# STAT5B (Signal transducer and activator of transcription) in Gallus gallus

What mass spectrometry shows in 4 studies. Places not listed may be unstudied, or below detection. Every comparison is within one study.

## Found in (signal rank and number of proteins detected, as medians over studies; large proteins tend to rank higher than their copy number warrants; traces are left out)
* DT40 cells | no. 1100 of 6100 (1 study)
* breast muscle | no. 680 of 1300 (1 study)
* liver | no. 1600 of 5300 (1 study)
* chondrogenic micromass culture | no. 2900 of 5900 (1 study)